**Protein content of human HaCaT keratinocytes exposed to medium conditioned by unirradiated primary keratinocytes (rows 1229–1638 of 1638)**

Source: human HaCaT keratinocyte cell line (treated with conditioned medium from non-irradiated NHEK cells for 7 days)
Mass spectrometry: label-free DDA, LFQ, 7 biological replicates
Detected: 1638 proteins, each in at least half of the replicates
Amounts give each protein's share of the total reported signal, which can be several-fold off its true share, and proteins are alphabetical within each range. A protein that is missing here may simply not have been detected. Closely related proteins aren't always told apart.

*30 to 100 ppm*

| Gene name | Protein |
| --- | --- |
| AASDHPPT | L-aminoadipate-semialdehyde dehydrogenase-phosphopantetheinyl transferase |
| ABCF1 | ATP-binding cassette sub-family F member 1 |
| ABI1 | Abl interactor 1 |
| ACADM | Medium-chain specific acyl-CoA dehydrogenase, mitochondrial |
| ACP1 | Low molecular weight phosphotyrosine protein phosphatase |
| ACSL3 | Fatty acid CoA ligase Acsl3 |
| ADAR | Double-stranded RNA-specific adenosine deaminase |
| ADPGK | ADP-dependent glucokinase |
| AGFG1 | Arf-GAP domain and FG repeat-containing protein 1 |
| AHNAK2 | Protein AHNAK2 |
| AKR7A2 | Aflatoxin B1 aldehyde reductase member 2 |
| ALDH7A1 | Alpha-aminoadipic semialdehyde dehydrogenase |
| ALDH9A1 | 4-trimethylaminobutyraldehyde dehydrogenase |
| ANLN | Anillin |
| AP3D1 | AP-3 complex subunit delta-1 |
| APOBEC3C | DNA dC->dU-editing enzyme APOBEC-3C |
| ARFGAP1 | ADP-ribosylation factor GTPase-activating protein 1 |
| ASNS | Asparagine synthetase [glutamine-hydrolyzing] |
| ATAD3A | ATPase family AAA domain-containing protein 3A |
| ATP1B1 | Sodium/potassium-transporting ATPase subunit beta-1 |
| ATP2A2 | Sarcoplasmic/endoplasmic reticulum calcium ATPase 2 |
| ATP5MF | ATP synthase F(0) complex subunit f, mitochondrial |
| ATP5MK | ATP synthase F(0) complex subunit k, mitochondrial |
| ATP6V1E1 | V-type proton ATPase subunit E 1 |
| BAG6 | Large proline-rich protein BAG6 |
| BAIAP2 | BAR/IMD domain-containing adapter protein 2 |
| BASP1 | Brain acid soluble protein 1 |
| BICD2 | Protein bicaudal D homolog 2 |
| BLVRB | Flavin reductase (NADPH) |
| BRK1 | Protein BRICK1 |
| BUD31 | Protein BUD31 homolog |
| CAB39 | Calcium-binding protein 39 |
| CBFB | Core-binding factor subunit beta |
| CCDC124 | Coiled-coil domain-containing protein 124 |
| CD276 | CD276 antigen |
| CD2AP | CD2-associated protein |
| CDC20 | Cell division cycle protein 20 homolog |
| CDC5L | Cell division cycle 5-like protein |
| CDC73 | Parafibromin |
| CDH3 | Cadherin-3 |
| CETN2 | Centrin-2 |
| CFL2 | Cofilin-2 |
| CHERP | Calcium homeostasis endoplasmic reticulum protein |
| CIAO1 | Probable cytosolic iron-sulfur protein assembly protein CIAO1 |
| CKAP5 | Cytoskeleton-associated protein 5 |
| CLPX | ATP-dependent clpX-like chaperone, mitochondrial |
| COLGALT1 | Procollagen galactosyltransferase 1 |
| COPS2 | COP9 signalosome complex subunit 2 |
| COPS4 | COP9 signalosome complex subunit 4 |
| COPS5 | COP9 signalosome complex subunit 5 |
| COPS6 | COP9 signalosome complex subunit 6 |
| COPS8 | COP9 signalosome complex subunit 8 |
| COX6C | Cytochrome c oxidase subunit 6C |
| CPOX | Oxygen-dependent coproporphyrinogen-III oxidase, mitochondrial |
| CPSF7 | Cleavage and polyadenylation specificity factor subunit 7 |
| CPT1A | Carnitine O-palmitoyltransferase 1, liver isoform |
| CRABP2 | Cellular retinoic acid-binding protein 2 |
| CRKL | Crk-like protein |
| CSK | Tyrosine-protein kinase CSK |
| CSNK1A1 | Casein kinase I isoform alpha |
| CSTF1 | Cleavage stimulation factor subunit 1 |
| CTBP2 | C-terminal-binding protein 2 |
| CYFIP1 | Cytoplasmic FMR1-interacting protein 1 |
| CYRIB | CYFIP-related Rac1 interactor B |
| DARS2 | Aspartate--tRNA ligase, mitochondrial |
| DCTN1 | Dynactin subunit 1 |
| DDX27 | Probable ATP-dependent RNA helicase DDX27 |
| DDX42 | ATP-dependent RNA helicase DDX42 |
| DDX46 | Probable ATP-dependent RNA helicase DDX46 |
| DDX47 | Probable ATP-dependent RNA helicase DDX47 |
| DDX54 | ATP-dependent RNA helicase DDX54 |
| DDX56 | Probable ATP-dependent RNA helicase DDX56 |
| DENR | Density-regulated protein |
| DIS3 | Exosome complex exonuclease RRP44 |
| DNAAF5 | Dynein axonemal assembly factor 5 |
| DNAJC2 | DnaJ homolog subfamily C member 2 |
| DNAJC3 | DnaJ homolog subfamily C member 3 |
| DNM2 | Dynamin-2 |
| DNPEP | Aspartyl aminopeptidase |
| DNTTIP2 | Deoxynucleotidyltransferase terminal-interacting protein 2 |
| DOHH | Deoxyhypusine hydroxylase |
| DPYSL2 | Dihydropyrimidinase-related protein 2 |
| DRG1 | Developmentally-regulated GTP-binding protein 1 |
| DSC3 | Desmocollin-3 |
| DTX3L | E3 ubiquitin-protein ligase DTX3L |
| DTYMK | Thymidylate kinase |
| DYNC1LI1 | Cytoplasmic dynein 1 light intermediate chain 1 |
| DYNC1LI2 | Cytoplasmic dynein 1 light intermediate chain 2 |
| EEA1 | Early endosome antigen 1 |
| EEF1E1 | Eukaryotic translation elongation factor 1 epsilon-1 |
| EIF2AK2 | Interferon-induced, double-stranded RNA-activated protein kinase |
| EIF2B3 | Translation initiation factor eIF2B subunit gamma |
| ELAC2 | Zinc phosphodiesterase ELAC protein 2 |
| ELOB | Elongin-B |
| ELP1 | Elongator complex protein 1 |
| ENOPH1 | Enolase-phosphatase E1 |
| EPS8L2 | Epidermal growth factor receptor kinase substrate 8-like protein 2 |
| ESRP1 | Epithelial splicing regulatory protein 1 |
| ESYT1 | Extended synaptotagmin-1 |
| EVPL | Envoplakin |
| EXOSC2 | Exosome complex component RRP4 |
| EXOSC4 | Exosome complex component RRP41 |
| EXOSC5 | Exosome complex component RRP46 |
| EXOSC7 | Exosome complex component RRP42 |
| EXOSC8 | Exosome complex component RRP43 |
| FABP5 | Fatty acid-binding protein 5 |
| FAM3C | Protein FAM3C |
| FIP1L1 | Pre-mRNA 3'-end-processing factor FIP1 |
| FKBP15 | FK506-binding protein 15 |
| FOSL1 | Fos-related antigen 1 |
| FOXK1 | Forkhead box protein K1 |
| FTSJ3 | pre-rRNA 2'-O-ribose RNA methyltransferase FTSJ3 |
| FXR2 | RNA-binding protein FXR2 |
| GALE | UDP-glucose 4-epimerase |
| GATAD2A | Transcriptional repressor p66-alpha |
| GATAD2B | Transcriptional repressor p66-beta |
| GCN1 | Stalled ribosome sensor GCN1 |
| GCSH | Glycine cleavage system H protein, mitochondrial |
| GDI1 | Rab GDP dissociation inhibitor alpha |
| GFM1 | Elongation factor G, mitochondrial |
| GFUS | GDP-L-fucose synthase |
| GIGYF2 | GRB10-interacting GYF protein 2 |
| GMPPB | Mannose-1-phosphate guanylyltransferase catalytic subunit beta |
| GNAI3 | Guanine nucleotide-binding protein G(i) subunit alpha-3 |
| GNAS | Guanine nucleotide-binding protein G(s) subunit alpha isoforms short |
| GNG12 | Guanine nucleotide-binding protein G(I)/G(S)/G(O) subunit gamma-12 |
| GNL2 | Nucleolar GTP-binding protein 2 |
| GNL3 | Guanine nucleotide-binding protein-like 3 |
| GPKOW | G-patch domain and KOW motifs-containing protein |
| GRHPR | Glyoxylate reductase/hydroxypyruvate reductase |
| GSDME | Gasdermin-E |
| GSK3B | Glycogen synthase kinase-3 beta |
| GTF2I | General transcription factor II-I |
| GTF3C4 | General transcription factor 3C polypeptide 4 |
| H1-1 | Histone H1.1 |
| HDAC2 | Histone deacetylase 2 |
| HEBP1 | Heme-binding protein 1 |
| HINT2 | Adenosine 5'-monophosphoramidase HINT2 |
| HK1 | Hexokinase-1 |
| HMOX2 | Heme oxygenase 2 |
| HSPBP1 | Hsp70-binding protein 1 |
| HTATIP2 | Protein HTATIP2 |
| HTATSF1 | 17S U2 SnRNP complex component HTATSF1 |
| HUWE1 | E3 ubiquitin-protein ligase HUWE1 |
| IARS2 | Isoleucine--tRNA ligase, mitochondrial |
| IDH3G | Isocitrate dehydrogenase [NAD] subunit gamma, mitochondrial |
| IFIT2 | Interferon-induced protein with tetratricopeptide repeats 2 |
| IGBP1 | Immunoglobulin-binding protein 1 |
| IGF2BP3 | Insulin-like growth factor 2 mRNA-binding protein 3 |
| IK | Protein Red |
| IL1RN | Interleukin-1 receptor antagonist protein |
| ILK | Scaffold protein ILK |
| ISY1 | Pre-mRNA-splicing factor ISY1 homolog |
| ITGA2 | Integrin alpha-2 |
| ITGA3 | Integrin alpha-3 |
| ITPK1 | Inositol-tetrakisphosphate 1-kinase |
| KIF23 | Kinesin-like protein KIF23 |
| KLC1 | Kinesin light chain 1 |
| KRT2 | Keratin, type II cytoskeletal 2 epidermal |
| LARP4 | La-related protein 4 |
| LEO1 | RNA polymerase-associated protein LEO1 |
| LGALS7 | Galectin-7 |
| LMAN1 | Protein ERGIC-53 |
| LRRC47 | Leucine-rich repeat-containing protein 47 |
| LSM2 | U6 snRNA-associated Sm-like protein LSm2 |
| LSM3 | U6 snRNA-associated Sm-like protein LSm3 |
| LSM7 | U6 snRNA-associated Sm-like protein LSm7 |
| LSM8 | U6 snRNA-associated Sm-like protein LSm8 |
| MAP4K4 | Mitogen-activated protein kinase kinase kinase kinase 4 |
| ME1 | NADP-dependent malic enzyme |
| ME2 | NAD-dependent malic enzyme, mitochondrial |
| METAP1 | Methionine aminopeptidase 1 |
| MICOS13 | MICOS complex subunit MIC13 |
| MIPEP | Mitochondrial intermediate peptidase |
| MPRIP | Myosin phosphatase Rho-interacting protein |
| MRI1 | Methylthioribose-1-phosphate isomerase |
| MRPL1 | Large ribosomal subunit protein uL1m |
| MRPL49 | Large ribosomal subunit protein mL49 |
| MRPL50 | Large ribosomal subunit protein mL50 |
| MRPS23 | Small ribosomal subunit protein mS23 |
| MRPS35 | Small ribosomal subunit protein mS35 |
| MRPS7 | Small ribosomal subunit protein uS7m |
| MRPS9 | Small ribosomal subunit protein uS9m |
| MRRF | Ribosome-recycling factor, mitochondrial |
| MSH2 | DNA mismatch repair protein Msh2 |
| MYH14 | Myosin-14 |
| MYO1C | Unconventional myosin-Ic |
| MYO1E | Unconventional myosin-Ie |
| NAA10 | N-alpha-acetyltransferase 10 |
| NAA15 | N-alpha-acetyltransferase 15, NatA auxiliary subunit |
| NAA50 | N-alpha-acetyltransferase 50 |
| NAE1 | NEDD8-activating enzyme E1 regulatory subunit |
| NAT10 | RNA cytidine acetyltransferase |
| NCAPD2 | Condensin complex subunit 1 |
| NCAPH | Condensin complex subunit 2 |
| NCOA5 | Nuclear receptor coactivator 5 |
| NDUFA13 | NADH dehydrogenase [ubiquinone] 1 alpha subcomplex subunit 13 |
| NDUFB9 | NADH dehydrogenase [ubiquinone] 1 beta subcomplex subunit 9 |
| NDUFS1 | NADH-ubiquinone oxidoreductase 75 kDa subunit, mitochondrial |
| NDUFS3 | NADH dehydrogenase [ubiquinone] iron-sulfur protein 3, mitochondrial |
| NDUFV1 | NADH dehydrogenase [ubiquinone] flavoprotein 1, mitochondrial |
| NECTIN1 | Nectin-1 |
| NELFE | Negative elongation factor E |
| NIBAN1 | Protein Niban 1 |
| NIFK | MKI67 FHA domain-interacting nucleolar phosphoprotein |
| NLN | Neurolysin, mitochondrial |
| NLRP2 | NACHT, LRR and PYD domains-containing protein 2 |
| NOMO2/NOMO3 | BOS complex subunit NOMO2 |
| NOSIP | Nitric oxide synthase-interacting protein |
| NRDC | Nardilysin |
| NT5C2 | Cytosolic purine 5'-nucleotidase |
| NT5DC1 | 5'-nucleotidase domain-containing protein 1 |
| NUBP2 | Cytosolic Fe-S cluster assembly factor NUBP2 |
| NUDCD1 | NudC domain-containing protein 1 |
| NUDCD2 | NudC domain-containing protein 2 |
| NUDCD3 | NudC domain-containing protein 3 |
| NUP133 | Nuclear pore complex protein Nup133 |
| NUP155 | Nuclear pore complex protein Nup155 |
| NUP188 | Nucleoporin NUP188 |
| NUP214 | Nuclear pore complex protein Nup214 |
| NUP37 | Nucleoporin Nup37 |
| NUP50 | Nuclear pore complex protein Nup50 |
| NUP88 | Nuclear pore complex protein Nup88 |
| NUP98 | Nuclear pore complex protein Nup98-Nup96 |
| OGFR | Opioid growth factor receptor |
| PACSIN3 | Protein kinase C and casein kinase substrate in neurons protein 3 |
| PAFAH1B3 | Platelet-activating factor acetylhydrolase IB subunit alpha1 |
| PAPSS1 | Bifunctional 3'-phosphoadenosine 5'-phosphosulfate synthase 1 |
| PDHA1 | Pyruvate dehydrogenase E1 component subunit alpha, somatic form, mitochondrial |
| PDHB | Pyruvate dehydrogenase E1 component subunit beta, mitochondrial |
| PDLIM2 | PDZ and LIM domain protein 2 |
| PELP1 | Proline-, glutamic acid- and leucine-rich protein 1 |
| PES1 | Pescadillo homolog |
| PFKL | ATP-dependent 6-phosphofructokinase, liver type |
| PFKM | ATP-dependent 6-phosphofructokinase, muscle type |
| PGAM5 | Serine/threonine-protein phosphatase PGAM5, mitochondrial |
| PGM1 | Phosphoglucomutase-1 |
| PICALM | Phosphatidylinositol-binding clathrin assembly protein |
| PIN1 | Peptidyl-prolyl cis-trans isomerase NIMA-interacting 1 |
| PKP2 | Plakophilin-2 |
| PLOD1 | Procollagen-lysine,2-oxoglutarate 5-dioxygenase 1 |
| PLOD3 | Multifunctional procollagen lysine hydroxylase and glycosyltransferase LH3 |
| PMM2 | Phosphomannomutase 2 |
| POFUT1 | GDP-fucose protein O-fucosyltransferase 1 |
| POLD2 | DNA polymerase delta subunit 2 |
| POLR1C | DNA-directed RNA polymerases I and III subunit RPAC1 |
| POP1 | Ribonucleases P/MRP protein subunit POP1 |
| PPIH | Peptidyl-prolyl cis-trans isomerase H |
| PPIL4 | Peptidyl-prolyl cis-trans isomerase-like 4 |
| PPM1F | Protein phosphatase 1F |
| PPP1R12A | Protein phosphatase 1 regulatory subunit 12A |
| PPP1R18 | Phostensin |
| PPP2R1B | Serine/threonine-protein phosphatase 2A 65 kDa regulatory subunit A beta isoform |
| PPP5C | Serine/threonine-protein phosphatase 5 |
| PREP | Prolyl endopeptidase |
| PRKAR1A | cAMP-dependent protein kinase type I-alpha regulatory subunit |
| PRKAR2A | cAMP-dependent protein kinase type II-alpha regulatory subunit |
| PRPF6 | Pre-mRNA-processing factor 6 |
| PRRC2C | Protein PRRC2C |
| PSMD10 | 26S proteasome non-ATPase regulatory subunit 10 |
| PSMD5 | 26S proteasome non-ATPase regulatory subunit 5 |
| PSMD8 | 26S proteasome non-ATPase regulatory subunit 8 |
| PSME3IP1 | PSME3-interacting protein |
| PSMG1 | Proteasome assembly chaperone 1 |
| PTPA | Serine/threonine-protein phosphatase 2A activator |
| PTRH2 | Peptidyl-tRNA hydrolase 2, mitochondrial |
| PURA | Transcriptional activator protein Pur-alpha |
| PUS7 | Pseudouridylate synthase 7 homolog |
| PWP1 | Periodic tryptophan protein 1 homolog |
| RAB1A | Ras-related protein Rab-1A |
| RAB21 | Ras-related protein Rab-21 |
| RAB2A | Ras-related protein Rab-2A |
| RAB35 | Ras-related protein Rab-35 |
| RABEPK | Rab9 effector protein with kelch motifs |
| RAD21 | Double-strand-break repair protein rad21 homolog |
| RAD50 | DNA repair protein RAD50 |
| RANBP2 | E3 SUMO-protein ligase RanBP2 |
| RANBP3 | Ran-binding protein 3 |
| RAP1GDS1 | Rap1 GTPase-GDP dissociation stimulator 1 |
| RBM10 | RNA-binding protein 10 |
| RBM12 | RNA-binding protein 12 |
| RBM15 | RNA-binding protein 15 |
| RBM22 | Pre-mRNA-splicing factor RBM22 |
| RBM26 | RNA-binding protein 26 |
| RCN2 | Reticulocalbin-2 |
| RFC2 | Replication factor C subunit 2 |
| RFK | Riboflavin kinase |
| RO60 | RNA-binding protein RO60 |
| RPA2 | Replication protein A 32 kDa subunit |
| RPE/RPEL1 | Ribulose-phosphate 3-epimerase |
| RPS6KA1 | Ribosomal protein S6 kinase alpha-1 |
| RRM2 | Ribonucleoside-diphosphate reductase subunit M2 |
| RRP12 | RRP12-like protein |
| RRP15 | RRP15-like protein |
| RSU1 | Ras suppressor protein 1 |
| RTKN | Rhotekin |
| SAMD9 | Sterile alpha motif domain-containing protein 9 |
| SAMHD1 | Deoxynucleoside triphosphate triphosphohydrolase SAMHD1 |
| SAR1A | Small COPII coat GTPase SAR1A |
| SART1 | U4/U6.U5 tri-snRNP-associated protein 1 |
| SCRN1 | Secernin-1 |
| SDCBP | Syntenin-1 |
| SDF2L1 | Stromal cell-derived factor 2-like protein 1 |
| SDHB | Succinate dehydrogenase [ubiquinone] iron-sulfur subunit, mitochondrial |
| SEC24C | Protein transport protein Sec24C |
| SEC61B | Protein transport protein Sec61 subunit beta |
| SEPHS1 | Selenide, water dikinase 1 |
| SERPINB8 | Serpin B8 |
| SH3BGRL | Adapter SH3BGRL |
| SH3BP1/BARGIN | SH3 domain-binding protein 1 |
| SH3GL1 | Endophilin-A2 |
| SLC25A22 | Mitochondrial glutamate carrier 1 |
| SLC25A24 | Mitochondrial adenyl nucleotide antiporter SLC25A24 |
| SLFN5 | Schlafen family member 5 |
| SMAD3 | Mothers against decapentaplegic homolog 3 |
| SMARCA5 | SWI/SNF-related matrix-associated actin-dependent regulator of chromatin subfamily A member 5 |
| SMARCC2 | SWI/SNF complex subunit SMARCC2 |
| SMARCE1 | SWI/SNF-related matrix-associated actin-dependent regulator of chromatin subfamily E member 1 |
| SMC3 | Structural maintenance of chromosomes protein 3 |
| SMN1 | Survival motor neuron protein |
| SMNDC1 | Survival of motor neuron-related-splicing factor 30 |
| SMU1 | WD40 repeat-containing protein SMU1 |
| SNAP29 | Synaptosomal-associated protein 29 |
| SNCG | Gamma-synuclein |
| SNX6 | Sorting nexin-6 |
| SON | Protein SON |
| SPAG9 | C-Jun-amino-terminal kinase-interacting protein 4 |
| SPART | Spartin |
| SPIN1 | Spindlin-1 |
| SPINT1 | Kunitz-type protease inhibitor 1 |
| SPTLC1 | Serine palmitoyltransferase 1 |
| SRP72 | Signal recognition particle subunit SRP72 |
| SRXN1 | Sulfiredoxin-1 |
| ST14 | Suppressor of tumorigenicity 14 protein |
| STIM1 | Stromal interaction molecule 1 |
| STXBP2 | Syntaxin-binding protein 2 |
| SURF4 | Surfeit locus protein 4 |
| TBL3 | Transducin beta-like protein 3 |
| TBRG4 | FAST kinase domain-containing protein 4 |
| TCERG1 | Transcription elongation regulator 1 |
| TFAM | Transcription factor A, mitochondrial |
| THOC3 | THO complex subunit 3 |
| THOP1 | Thimet oligopeptidase |
| TIMM44 | Mitochondrial import inner membrane translocase subunit TIM44 |
| TIMM9 | Mitochondrial import inner membrane translocase subunit Tim9 |
| TKFC | Triokinase/FMN cyclase |
| TLN1 | Talin-1 |
| TMED9 | Transmembrane emp24 domain-containing protein 9 |
| TOMM40 | Mitochondrial import receptor subunit TOM40 homolog |
| TOP1 | DNA topoisomerase 1 |
| TP53 | Cellular tumor antigen p53 |
| TP63 | Tumor protein 63 |
| TRIM16 | Tripartite motif-containing protein 16 |
| TRIP10 | Cdc42-interacting protein 4 |
| TRIP13 | Pachytene checkpoint protein 2 homolog |
| TRMT61A | tRNA (adenine(58)-N(1))-methyltransferase catalytic subunit TRMT61A |
| TSR1 | Pre-rRNA-processing protein TSR1 homolog |
| TTC1 | Tetratricopeptide repeat protein 1 |
| TTC9C | Tetratricopeptide repeat protein 9C |
| TWF2 | Twinfilin-2 |
| TXLNA | Alpha-taxilin |
| TXNDC9 | Thioredoxin domain-containing protein 9 |
| UAP1 | UDP-N-acetylhexosamine pyrophosphorylase |
| UBA2 | SUMO-activating enzyme subunit 2 |
| UBA5 | Ubiquitin-like modifier-activating enzyme 5 |
| UBE2K | Ubiquitin-conjugating enzyme E2 K |
| UBE2Z | Ubiquitin-conjugating enzyme E2 Z |
| UBR4 | E3 ubiquitin-protein ligase UBR4 |
| UGGT1 | UDP-glucose:glycoprotein glucosyltransferase 1 |
| UNC45A | Protein unc-45 homolog A |
| USP10 | Ubiquitin carboxyl-terminal hydrolase 10 |
| UTP18 | U3 small nucleolar RNA-associated protein 18 homolog |
| VAMP8 | Vesicle-associated membrane protein 8 |
| VAV2 | Guanine nucleotide exchange factor VAV2 |
| VPS26A | Vacuolar protein sorting-associated protein 26A |
| VPS29 | Vacuolar protein sorting-associated protein 29 |
| WASF2 | Actin-binding protein WASF2 |
| WBP11 | WW domain-binding protein 11 |
| XPNPEP1 | Xaa-Pro aminopeptidase 1 |
| XPO5 | Exportin-5 |
| YTHDF2 | YTH domain-containing family protein 2 |
| YTHDF3 | YTH domain-containing family protein 3 |
| ZC3H15 | Zinc finger CCCH domain-containing protein 15 |
| ZNF326 | DBIRD complex subunit ZNF326 |
| ZPR1 | Zinc finger protein ZPR1 |

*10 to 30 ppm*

| Gene | Name |
| --- | --- |
| ACBD3 | Golgi resident protein GCP60 |
| ADI1 | Acireductone dioxygenase |
| ATP5MG | ATP synthase F(0) complex subunit g, mitochondrial |
| CARS2 | Probable cysteine--tRNA ligase, mitochondrial |
| CDK6 | Cyclin-dependent kinase 6 |
| CHP1 | Calcineurin B homologous protein 1 |
| DDI2 | Protein DDI1 homolog 2 |
| EXOSC1 | Exosome complex component CSL4 |
| GRB2 | Growth factor receptor-bound protein 2 |
| HMCES | Abasic site processing protein HMCES |
| NUP35 | Nucleoporin NUP35 |
| OSBPL3 | Oxysterol-binding protein-related protein 3 |
| P4HA1 | Prolyl 4-hydroxylase subunit alpha-1 |
| PAF1 | RNA polymerase II-associated factor 1 homolog |
| PLCB3 | 1-phosphatidylinositol 4,5-bisphosphate phosphodiesterase beta-3 |
| PRPF31 | U4/U6 small nuclear ribonucleoprotein Prp31 |
| RFC4 | Replication factor C subunit 4 |
| SEC11A | Signal peptidase complex catalytic subunit SEC11A |
| STAM | Signal transducing adapter molecule 1 |
| STUB1 | E3 ubiquitin-protein ligase CHIP |
| SVIL | Supervillin |
| TPX2 | Targeting protein for Xklp2 |
| TYMP | Thymidine phosphorylase |
| UBXN7 | UBX domain-containing protein 7 |
| YLPM1 | YLP motif-containing protein 1 |